# High-dose halofuginone in mouse embryonic fibroblasts with non-phosphorylatable eIF2α (1 to 154 of 309)

Mouse embryonic fibroblasts with a knock-in S51A mutation in eIF2α cannot phosphorylate it, so the canonical integrated stress response is disabled. They were treated for 5 hours with 200 nM halofuginone, an inhibitor of the prolyl-tRNA synthetase activity of EPRS, and compared with untreated cells of the same genotype.

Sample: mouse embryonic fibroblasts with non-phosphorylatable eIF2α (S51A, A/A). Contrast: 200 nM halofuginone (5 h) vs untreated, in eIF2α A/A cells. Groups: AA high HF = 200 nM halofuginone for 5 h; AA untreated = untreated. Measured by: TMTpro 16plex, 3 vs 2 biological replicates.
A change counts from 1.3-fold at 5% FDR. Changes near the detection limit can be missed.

Of 7723 proteins compared, 4 were higher and 305 lower in “AA high HF” than in “AA untreated”.

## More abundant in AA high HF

| Gene | Fold change | Same direction in |
| --- | --- | --- |
| Rpl37 | 1.9-fold | 3/3 |
| Atf3 | 1.7-fold | 3/3 |
| Txnip | 1.6-fold | 3/3 |
| Atp10a | 1.5-fold | 3/3 |

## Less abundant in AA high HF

| Symbol | Fold change | Same direction in |
| --- | --- | --- |
| Tnfrsf12a | 3.3-fold | 3/3 |
| Igfbp7 | 3.3-fold | 3/3 |
| Pclaf | 3.2-fold | 3/3 |
| Zfand5 | 3.1-fold | 3/3 |
| Col1a1 | 3.1-fold | 3/3 |
| Cuedc2 | 3.1-fold | 3/3 |
| Cdca4 | 3.1-fold | 3/3 |
| Chchd2 | 3-fold | 3/3 |
| Itm2b | 2.9-fold | 3/3 |
| Sdc4 | 2.8-fold | 3/3 |
| Mrfap1 | 2.8-fold | 3/3 |
| Sparc | 2.7-fold | 3/3 |
| Ccn4 | 2.7-fold | 3/3 |
| Akirin2 | 2.7-fold | 3/3 |
| Morf4l2 | 2.6-fold | 3/3 |
| Rtl8b | 2.6-fold | 3/3 |
| Pcolce | 2.6-fold | 3/3 |
| Col1a2 | 2.6-fold | 3/3 |
| Cdc20 | 2.6-fold | 3/3 |
| Col5a2 | 2.5-fold | 3/3 |
| Fbxo5 | 2.5-fold | 3/3 |
| Marchf7 | 2.5-fold | 3/3 |
| Clstn1 | 2.5-fold | 3/3 |
| Bgn | 2.5-fold | 3/3 |
| Klf10 | 2.5-fold | 3/3 |
| Ccn2 | 2.5-fold | 3/3 |
| Rfwd3 | 2.4-fold | 3/3 |
| Fstl1 | 2.4-fold | 3/3 |
| Cpe | 2.3-fold | 3/3 |
| Pkp1 | 2.2-fold | 3/3 |
| App | 2.2-fold | 3/3 |
| Traip | 2.2-fold | 3/3 |
| Cst3 | 2.2-fold | 3/3 |
| Ccnd1 | 2.2-fold | 3/3 |
| Sema3a | 2.1-fold | 3/3 |
| Aplp2 | 2.1-fold | 3/3 |
| Rnf187 | 2.1-fold | 3/3 |
| Crim1 | 2.1-fold | 3/3 |
| Fbh1 | 2.1-fold | 3/3 |
| Morf4l1 | 2-fold | 3/3 |
| Ets1 | 2-fold | 3/3 |
| Gmnn | 2-fold | 3/3 |
| Prelid1 | 2-fold | 3/3 |
| Col5a1 | 2-fold | 3/3 |
| Mid1ip1 | 2-fold | 3/3 |
| Gtf2ird1 | 2-fold | 3/3 |
| Il17ra | 2-fold | 3/3 |
| Il6st | 2-fold | 3/3 |
| Ccn1 | 2-fold | 3/3 |
| Col18a1 | 2-fold | 3/3 |
| Pprc1 | 2-fold | 3/3 |
| Plk2 | 1.9-fold | 3/3 |
| Scd1/Scd3/Scd2 | 1.9-fold | 3/3 |
| Q3UUX7 | 1.9-fold | 3/3 |
| Zfp36l2 | 1.9-fold | 3/3 |
| Trim35 | 1.9-fold | 3/3 |
| Ggnbp2 | 1.9-fold | 3/3 |
| Pja1 | 1.9-fold | 3/3 |
| Siva1 | 1.9-fold | 3/3 |
| Tgif1 | 1.9-fold | 3/3 |
| Rbis | 1.9-fold | 3/3 |
| Ptov1 | 1.9-fold | 3/3 |
| Dusp14 | 1.9-fold | 3/3 |
| Tceal8 | 1.9-fold | 3/3 |
| Aebp1 | 1.8-fold | 3/3 |
| Znf706 | 1.8-fold | 3/3 |
| Zfand3 | 1.8-fold | 3/3 |
| Cdca7 | 1.8-fold | 3/3 |
| Serf2/Serf1 | 1.8-fold | 3/3 |
| Tnc | 1.8-fold | 3/3 |
| Tspyl2 | 1.8-fold | 3/3 |
| Spp1 | 1.8-fold | 3/3 |
| Timp1 | 1.8-fold | 3/3 |
| Tmem132a | 1.8-fold | 3/3 |
| Cdt1 | 1.8-fold | 3/3 |
| Adamts1 | 1.7-fold | 3/3 |
| Rlim | 1.7-fold | 3/3 |
| Phlda3 | 1.7-fold | 3/3 |
| Amd2/Amd1 | 1.7-fold | 3/3 |
| Il1rl1 | 1.7-fold | 3/3 |
| Srebf1 | 1.7-fold | 3/3 |
| Fbn1 | 1.7-fold | 3/3 |
| Mlf2 | 1.7-fold | 3/3 |
| Orc6 | 1.7-fold | 3/3 |
| Mcl1 | 1.7-fold | 3/3 |
| Pcdh18 | 1.7-fold | 3/3 |
| Krt19 | 1.7-fold | 3/3 |
| Trpc4ap | 1.7-fold | 3/3 |
| Klhdc2 | 1.7-fold | 3/3 |
| Jak1 | 1.7-fold | 3/3 |
| Ccnf | 1.7-fold | 3/3 |
| Cebpb | 1.7-fold | 3/3 |
| Tmem59 | 1.7-fold | 3/3 |
| Usp1 | 1.7-fold | 3/3 |
| Sema4b | 1.7-fold | 3/3 |
| Fzd6 | 1.7-fold | 3/3 |
| Fzr1 | 1.7-fold | 3/3 |
| Ltbp1 | 1.7-fold | 3/3 |
| Rrn3 | 1.7-fold | 3/3 |
| Lrp10 | 1.7-fold | 3/3 |
| Kctd10 | 1.6-fold | 3/3 |
| Smurf1 | 1.6-fold | 3/3 |
| Topors | 1.6-fold | 3/3 |
| Dusp11 | 1.6-fold | 3/3 |
| Tbx15 | 1.6-fold | 3/3 |
| Lamb2 | 1.6-fold | 3/3 |
| Sox4 | 1.6-fold | 3/3 |
| Nrg1 | 1.6-fold | 3/3 |
| Tspyl1 | 1.6-fold | 3/3 |
| Mapkapk2 | 1.6-fold | 3/3 |
| Tmem128 | 1.6-fold | 3/3 |
| Tcaf1 | 1.6-fold | 3/3 |
| Gnl3l | 1.6-fold | 3/3 |
| Fbxo11 | 1.6-fold | 3/3 |
| Dlc1 | 1.6-fold | 3/3 |
| Bcor | 1.6-fold | 3/3 |
| Klhl9 | 1.6-fold | 3/3 |
| Fam117b | 1.6-fold | 3/3 |
| Tcf4 | 1.6-fold | 3/3 |
| Nid1 | 1.6-fold | 3/3 |
| Tk1 | 1.6-fold | 3/3 |
| Lama5 | 1.6-fold | 3/3 |
| Loxl4 | 1.6-fold | 3/3 |
| Rest | 1.6-fold | 3/3 |
| Pja2 | 1.6-fold | 3/3 |
| Tysnd1 | 1.6-fold | 3/3 |
| Grpel2 | 1.6-fold | 3/3 |
| Ctsl | 1.5-fold | 3/3 |
| Cchcr1 | 1.5-fold | 3/3 |
| Lrrc42 | 1.5-fold | 3/3 |
| Rtf2 | 1.5-fold | 3/3 |
| Fam216a | 1.5-fold | 3/3 |
| Nid2 | 1.5-fold | 3/3 |
| Tnfaip2 | 1.5-fold | 3/3 |
| Klhdc10 | 1.5-fold | 3/3 |
| Zwint | 1.5-fold | 3/3 |
| Ccndbp1 | 1.5-fold | 3/3 |
| Rad51 | 1.5-fold | 3/3 |
| Ajuba | 1.5-fold | 3/3 |
| Styk1 | 1.5-fold | 3/3 |
| Arhgap19 | 1.5-fold | 3/3 |
| Dnajc15 | 1.5-fold | 3/3 |
| Saraf | 1.5-fold | 3/3 |
| N4bp3 | 1.5-fold | 3/3 |
| Nrp2 | 1.5-fold | 3/3 |
| Iffo2 | 1.5-fold | 3/3 |
| Hspg2 | 1.5-fold | 3/3 |
| Zfand6 | 1.5-fold | 3/3 |
| Tcf25 | 1.5-fold | 3/3 |
| Cbx6 | 1.5-fold | 3/3 |

Collagens I and V, SPARC, biglycan, PCOLCE and the CCN matricellular proteins fall even though eIF2α cannot be phosphorylated. This pattern points to a direct effect of limited prolyl-tRNA on synthesis rather than to eIF2α signalling. ATF3 and TXNIP rise even without eIF2α phosphorylation.